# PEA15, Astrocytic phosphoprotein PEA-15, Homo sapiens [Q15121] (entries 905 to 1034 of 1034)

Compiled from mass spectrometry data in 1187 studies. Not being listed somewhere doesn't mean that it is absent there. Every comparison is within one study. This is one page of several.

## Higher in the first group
• differentiated vs undifferentiated, wild type, in human SH-SY5Y neuroblastoma cells: 2.2x (n=3)
• 4 days vs 0 min of differentiation, in human pluripotent stem cells differentiating into cerebral organoids: 1.5x (n=4)
• 8 days vs 0 min of differentiation, in human pluripotent stem cells differentiating into cerebral organoids: 1.7x (n=4)
• MZ1-resistant vs parental, in human SUM159 breast cancer cells: 1.7x (n=4)
• hypoxia vs normoxia, both at pH 7.4, in human SW1222 colorectal cancer cells: 1.8x (n=3)
• BAP1 overexpression vs control, after syncytiotrophoblast differentiation, in syncytiotrophoblasts differentiated in culture from human trophoblast stem cells: 2.2x (n=3)
• day 60 vs day 40, in intact dorsal forebrain-enriched telencephalic organoids grown from human H9 embryonic stem cells: 1.5x (n=3)
• early-onset Alzheimer's disease vs age-matched cognitively unimpaired younger controls, in post-mortem middle temporal lobe grey matter from human donors: 2x (n=11)
• LPS + IFNγ (48 h) vs PBS control, in PMA-differentiated human THP-1 macrophages: 2.4x (n=4)
• prostratin vs untreated, in human U1 promonocytic cells latently infected with HIV-1: 1.4x (n=3)
• temozolomide for 6 days vs untreated, in human U251 glioblastoma cells under continuous temozolomide treatment: 1.9x (n=5)
• temozolomide for 13 days vs untreated, in human U251 glioblastoma cells under continuous temozolomide treatment: 1.6x (n=5)
• 1 nM R1881 for 14 h vs DMSO, in human VCaP prostate cancer cells after 2 days in hormone-deprived medium: 1.6x (n=3)
• 1 nM R1881 for 28 h vs DMSO, in human VCaP prostate cancer cells after 2 days in hormone-deprived medium: 1.7x (n=3)

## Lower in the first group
• dBET6-resistant vs parental, in human A1847 ovarian cancer cells: 1.9x (n=4)
• 12 h vs 0 h in culture, untreated, in human A375 melanoma cells: 1.4x (n=3)
• HIV-1 and SARS-CoV-2 co-infection vs mock, in primary human brain astrocytes cultured from healthy cortical tissue: 2x (n=3)
• EBV infection (7 days) vs uninfected, in primary B cells isolated from human peripheral blood and cultured: 1.6x (n=3)
• EBV infection (14 days) vs uninfected, in primary B cells isolated from human peripheral blood and cultured: 1.7x (n=3)
• CHIR99021 vs untreated, in concentrated conditioned medium of human bone marrow-derived multipotent stromal cells cultured in serum-free medium: 1.9x (n=4)
• CHIR99021 plus IFN-gamma vs untreated, in concentrated conditioned medium of human bone marrow-derived multipotent stromal cells cultured in serum-free medium: 1.6x (n=4)
• adipogenic differentiation (14 days) vs undifferentiated, in human bone marrow-derived mesenchymal stromal cells expanded in culture: 4x (n=5)
• prototypic OROV BeAn infection vs mock, in brain organoids derived from human induced pluripotent stem cells: 1.6x (n=3)
• schizophrenia patient-derived vs healthy control-derived, in cerebral organoids (35-40 days in vitro) differentiated from human induced pluripotent stem cells: 1.7x (n=8)
• leader vs follower subpopulation, in conditioned medium of human H1299 leader subpopulation cells vs conditioned medium of human H1299 follower subpopulation cells: 1.7x (n=4)
• 60 days of differentiation vs undifferentiated stem cells, in human neocortex-derived neuroepithelial stem cell cultures: 3.2x (n=3)
• rosiglitazone vs solvent control, in adipocytes differentiated in culture from stromal vascular fraction cells of human subcutaneous adipose tissue: 2.1x (n=7)
• DAP5 shRNA knockdown vs non-targeting shRNA, in human H9 embryonic stem cells grown on Matrigel after passage on mouse feeder fibroblasts: 1.6x (n=4)
• ATP5PD knockout vs wild type, in human HEK293T cells: 1.5x (n=3)
• PNPLA3-I148M vs wild-type PNPLA3, in human Hep3B hepatoma cells with endogenous PNPLA3 (HiBiT-tagged): 1.4x (n=8)
• MG132 (from 2 h after infection) vs no MG132, in vaccinia virus infection at 12 h, in human HFFF-TERT fibroblasts: 1.5x (n=3)
• miR-940 overexpression vs control pre-miR transfection, in human HT-1080 fibrosarcoma cells: 2.8x (n=4)
• FAM134A/B/C triple knockout vs wild type, in day-12 induced neurons derived from human H9 embryonic stem cells: 1.6x (n=3)
• FAM134A/B/C, TEX264 and CCPG1 quintuple knockout vs wild type, in day-12 induced neurons derived from human H9 embryonic stem cells: 1.9x (n=3)
• day 15 vs day 9 of differentiation, in human iPSC-derived NGN2-induced glial-free excitatory neurons (igNeurons) differentiated from iPSCs: 1.5x (n=3)
• iPSC 201B7 vs parental dermal fibroblasts, in human induced pluripotent stem cells 201B7 vs human dermal fibroblasts HDF1388 in culture: 13x (n=3)
• aneurysm tissue without thrombus vs control aorta, in infrarenal abdominal aorta tissue from human adults: 3.2x (n=5)
• JC polyomavirus infection (day 21) vs mock infection, in small extracellular vesicles from the supernatant of human iPSC-derived astrocytes: 1.9x (n=4)
• JC polyomavirus infection (day 28) vs mock infection, in small extracellular vesicles from the supernatant of human iPSC-derived astrocytes: 2.5x (n=4)
• passage 0 vs day 17 of differentiation, in human induced pluripotent stem cells differentiated into keratinocytes in culture: 1.7x (n=5)
• day 5 vs day 0 of doxycycline-induced NGN3 differentiation, in human NGN3-inducible iPSC-derived neurons (NGN3m line) differentiated in culture: 2x (n=3)
• day 4 of differentiation vs day 0 iPSCs, in human Ff-I01 iPSCs differentiated into hepatocyte-like cells in 2D culture: 1.4x (n=2)
• day 7 of differentiation vs day 0 iPSCs, in human Ff-I01 iPSCs differentiated into hepatocyte-like cells in 2D culture: 1.6x (n=3)
• day 9 of differentiation vs day 0 iPSCs, in human Ff-I01 iPSCs differentiated into hepatocyte-like cells in 2D culture: 1.5x (n=3)
• day 11 of differentiation vs day 0 iPSCs, in human Ff-I01 iPSCs differentiated into hepatocyte-like cells in 2D culture: 2x (n=3); this study has 3 more such comparisons
• lung adenocarcinoma vs matched adjacent normal lung, in surgically resected lung tissue from lung adenocarcinoma patients: 2.2x (n=22)
• co-culture with MDA-MB-231 cells (24 h, Transwell) vs culture alone, in human MCF7 breast cancer cells: 1.3x (n=3)
• 100 nM crenolanib vs DMSO control, in human MOLM-14 acute myeloid leukemia cells: 2x (n=3)
• crenolanib plus HPI-1 combination vs DMSO control, in human MOLM-14 acute myeloid leukemia cells: 1.4x (n=3)
• day 59 duct-like organoids vs day 13 pancreatic progenitors, in pancreatic cells differentiated in vitro from human embryonic stem cell line HUES8: 1.7x (n=3)
• KSFM vs MEM culture medium in RWPE-1 cells, in human RWPE-1 benign prostate epithelial cells: 2.3x (n=3)
• rosiglitazone vs DMSO (8 days), in in vitro differentiated human SGBS adipocytes: 1.7x (n=3)
• 10 µM TCBPS vs DMSO (8 days), in in vitro differentiated human SGBS adipocytes: 1.7x (n=4)
• heterozygous USP7 knockout vs wild type, differentiated, in human SH-SY5Y neuroblastoma cells: 1.9x (n=3)
• retinoic acid in 10% FBS for 6 days vs undifferentiated, in human SH-SY5Y neuroblastoma cells: 1.7x (n=3)
• 2 days after wounding vs 1 day after wounding, in full-thickness skin biopsies from leg wounds of healthy older adults: 1.8x (n=14)
• 7 days after wounding vs 1 day after wounding, in full-thickness skin biopsies from leg wounds of healthy older adults: 1.7x (n=14)
• VZV infection (30 h) vs uninfected, in human SK-N-BE2 neuroblastoma cells: 1.7x (n=4)
• FB23-2 (8 µM, 24 h) vs DMSO, in patient-derived SU-DIPGXIII diffuse midline glioma cells: 1.9x (n=3)
• SW620 vs SW480 cells, in human SW620 colorectal adenocarcinoma cells vs human SW480 colorectal adenocarcinoma cells: 1.4x (n=3)
• Semliki Forest virus infection vs mock, in human THP-1 cells: 2.3x (n=4)
• MVA infection (12 h) vs mock-infected (12 h), in PMA-differentiated human THP-1 macrophages: 1.7x (n=2)
• MVA infection with cytosine arabinoside (12 h) vs mock-infected (12 h), in PMA-differentiated human THP-1 macrophages: 1.7x (n=2)
• DON vs untreated, in human U1 promonocytic cells latently infected with HIV-1: 1.6x (n=3)
• DON plus prostratin vs untreated, in human U1 promonocytic cells latently infected with HIV-1: 1.4x (n=3)
• CPSF6 knockdown vs non-silencing control, both at 39 °C, in human U-2 OS osteosarcoma cells: 1.7x (n=4)
• etoposide-resistant WERI-ETOR vs parental WERI-RB1, in human WERI-RB1 retinoblastoma cells: 2.1x (n=5)

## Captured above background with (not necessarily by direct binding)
• APEX2-ULK1 vs APEX2 alone, both with FIP200 siRNA, in APEX2 proximity-labelling streptavidin pull-downs from human HEK293 Flp-In T-REx cells: 2.3x (n=3)
• IFNAR2-TurboID vs Lyn11-GFP-TurboID, no IFN-α2, in streptavidin pull-downs of biotinylated proteins from human MRC-5/hTERT lung fibroblasts expressing TurboID fusions: 2.7x (n=3)

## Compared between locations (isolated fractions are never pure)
• embryonal carcinoma cells vs foreskin fibroblasts, in Homo sapiens: 2.8x lower (n=3)
• density fraction 8 vs fraction 1, in extracellular vesicles isolated by density gradient from postmortem brain tissue of individuals with Alzheimer's disease: 2.2x lower (n=5)
• CAF secretome vs colorectal cancer cell secretome, in Homo sapiens culture medium: 1.5x higher (n=9)
• nucleus vs cytosol, resting cells, in Homo sapiens CD4+ T cells: 3.5x lower (n=3)
• membrane/organelle fraction vs cytosol, resting cells, in Homo sapiens CD4+ T cells: 3.3x lower (n=3)
• DCX-YFP high vs DCX-YFP negative cells, time point 1, in FACS-sorted cells from human cerebral organoids carrying a DCX-YFP reporter: 2.3x lower (n=3)
• cortical plate vs ventricular zone, in microdissected layers of human developing neocortex: 2.7x lower (n=4, technical repeats)
• embryonic stem cells vs foreskin fibroblasts, in Homo sapiens: 4.5x lower (n=3)
• epithelium overlying fibroblastic foci vs IPF alveoli, in laser-capture microdissected formalin-fixed lung tissue from humans: 1.8x lower (n=11)
• fibroblasts vs iPSCs, in Homo sapiens: 4x higher (n=3)
• foreskin fibroblasts vs H9 embryonic stem cells, in Homo sapiens: 3x higher (n=3)
• foreskin fibroblasts vs HS980 embryonic stem cells, in Homo sapiens: 2.3x higher (n=3)
• nuclear vs cytoplasmic fraction, mock-infected, in Homo sapiens foreskin fibroblasts: 12x lower (n=3)
• microsomes vs cell lysate, in human HEK293T cells expressing cleavable epitope-tagged REEP5: 1.9x lower (n=3)
• microsomes vs cell lysate, in human HEK293T cells expressing cleavable epitope-tagged SEC61b: 1.7x lower (n=3)
• hepatic stellate cells vs hepatocytes, in Homo sapiens: quantified only in Stellate cells (n=3)
• HepG2 cells vs PH5CH hepatocytes, in Homo sapiens: 1.8x lower (n=3)
• HLE cells vs PH5CH hepatocytes, in Homo sapiens: 1.9x lower (n=3)
• HT-29 cells vs iPSCs, in Homo sapiens: 1.8x lower (n=3)
• KURAMOCHI vs OVSAHO cells, in Homo sapiens: 4.9x higher (n=6)
• KURAMOCHI vs NIHOVCAR3 cells, in Homo sapiens: 3.9x higher (n=6)
• KURAMOCHI vs CAOV3 cells, in Homo sapiens: 11x higher (n=6)
• CD44-negative GLAST-negative oligodendrocyte-like cells vs CD44-positive GLAST-positive astrocyte-like cells, in sorted cells of the IDH1-mutant astrocytoma-derived line LGG275 after growth factor withdrawal: 2.7x lower (n=3)
• blood vessels vs alveoli, in laser-microdissected formalin-fixed paraffin-embedded lung sections from people with idiopathic pulmonary fibrosis: 1.9x higher (n=3)
• MoVes vs small EVs, in extracellular vesicles from human MDA-MB-231 breast cancer cells: 2.9x higher (n=3)
• nucleus vs whole cell input, in human neural stem cells: 3.3x lower (n=4)
• nucleus vs cytosol, in human neural stem cells: 4.4x lower (n=4)
• hSYN1::dTomato+ neurons vs SOX2::EGFP+ progenitors at day 60, in Homo sapiens: 1.6x lower (n=3)
• hSYN1::dTomato+ neurons vs SOX2::EGFP+ progenitors at day 90, in Homo sapiens: 1.9x lower (n=3)
• hSYN1::dTomato+ neurons vs SOX2::EGFP+ progenitors at day 120, in Homo sapiens: 1.6x lower (n=3)
• skull vs pelvis, in Homo sapiens: 1.7x higher (n=15)
• purified myelin vs white matter homogenate, in Homo sapiens white matter: 6.4x lower (n=2)

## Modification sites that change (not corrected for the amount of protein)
• S104 phosphorylation (Q15121): hypoxia and glucose deprivation vs normoxia and glucose-replete, in human 5637 bladder cancer cells: 2x lower (n=3)
• S104 phosphorylation (Q15121): calcium ionophore-derived EVs (30 min) vs PBS, in human HMEC-1 microvascular endothelial cells: 2.4x higher (n=3)
• S104 phosphorylation (Q15121): 500 nM HSND80 (24 h) vs DMSO, in human MDA-MB-231 breast cancer cells: 15x lower (n=4)
• S116 phosphorylation (Q15121): hypoxia and glucose deprivation vs normoxia and glucose-replete, in human 5637 bladder cancer cells: 2x higher (n=3)
• S116 phosphorylation (Q15121): HBSS starvation (1 h) vs fed DMEM, in human A549 cells: 2.7x higher (n=6)
• S116 phosphorylation (Q15121): SARS-CoV-2 infection (24 h) vs mock, in human A549-ACE2 cells: 4.3x higher (n=3)
• S116 phosphorylation (Q15121): RICTOR shRNA vs scrambled shRNA, both not irradiated, in human ACHN kidney cancer cells with RICTOR shRNA vs human ACHN kidney cancer cells with scrambled shRNA: 1.5x lower (n=4)
• S116 phosphorylation (Q15121): 30 min anti-IgM stimulation vs unstimulated, both with DMSO solvent, in human BL-2 Burkitt lymphoma cells: 1.5x higher (n=2)
• S116 phosphorylation (Q15121): CRP-XL (10 µg/ml, 5 min) vs resting, in washed blood platelets from healthy adult volunteers: 2.1x higher (n=5)
• S116 phosphorylation (Q15121): VEGFA (15 min) vs untreated, in human coronary artery endothelial cells in culture: 1.8x higher (n=4)
• S116 phosphorylation (Q15121): osimertinib-resistant AZR3 vs sensitive parental, both treated with 50 nM osimertinib for 1 h, in human H1975 lung adenocarcinoma cells: 1.8x lower (n=3)
• S116 phosphorylation (Q15121): Salmonella infection (30 min) vs uninfected, in human HCT116 cells: 1.8x higher (n=3)
• S116 phosphorylation (Q15121): cardiac progenitor cell EVs (30 min) vs PBS, in human HMEC-1 microvascular endothelial cells: 1.5x higher (n=3)
• S116 phosphorylation (Q15121): calcium ionophore-derived EVs (30 min) vs PBS, in human HMEC-1 microvascular endothelial cells: 1.5x higher (n=3)
• S116 phosphorylation (Q15121): activation for 15 min vs unstimulated, in human Jurkat T cells: 1.8x higher (n=3)
• S116 phosphorylation (Q15121): 500 nM HSND80 (4 h) vs DMSO, in human MDA-MB-231 breast cancer cells: 2.1x higher (n=4)
• S116 phosphorylation (Q15121): 500 nM HSND80 (24 h) vs DMSO, in human MDA-MB-231 breast cancer cells: 2.5x higher (n=4)
• S116 phosphorylation (Q15121): cisplatin for 24 h vs untreated, V5 control cells, in human OVCAR5 ovarian cancer cells: 7.4x lower (n=4)
• S116 phosphorylation (Q15121): cisplatin for 24 h vs untreated, V5-CT45 cells, in human OVCAR5 ovarian cancer cells: 13x lower (n=4)
• S116 phosphorylation (Q15121): brigatinib (2.5 µM, 1 h) vs untreated, in human OVCAR-8 ovarian cancer cells: 3.4x lower (n=3)
• S116 phosphorylation (Q15121): brigatinib (2.5 µM, 24 h) vs untreated, in human OVCAR-8 ovarian cancer cells: 3.3x lower (n=3)
• S116 phosphorylation (Q15121): vvDD-IL2 vaccinia virus infection vs mock, in human PANC-1 pancreatic carcinoma cells: 1.6x lower (n=4)
• S116 phosphorylation (Q15121): USP7 inhibitor (4 h) vs untreated, in human retinal pigment epithelial cells: 1.4x lower (n=2)
• S116 phosphorylation (Q15121): 2 µM rosiglitazone vs solvent control, in differentiated human SGBS adipocytes at day 12: 2.5x lower (n=4)
• S116 phosphorylation (Q15121): SCF (8 min) vs untreated, in human skin-derived mast cells cultured from skin: 2.3x higher (n=3)
• S116 phosphorylation (Q15121): 8 days vs 0 min of differentiation, in human pluripotent stem cells differentiating into cerebral organoids: 1.4x higher (n=4)
• S116 phosphorylation (Q15121): soluble Siglec-9 glycopolypeptide vs vehicle, both with LPS for 5 min, in CMAS knockout THP-1 macrophages stimulated with LPS: 1.4x higher (n=3)
• S116 phosphorylation (Q15121): lipid-tethered Siglec-9 glycopolypeptide vs vehicle, both with LPS for 5 min, in CMAS knockout THP-1 macrophages stimulated with LPS: 1.8x higher (n=3)
• S116 phosphorylation (Q15121): thapsigargin (1 h) vs DMSO control, in human U2OS cells: 5.4x higher (n=4)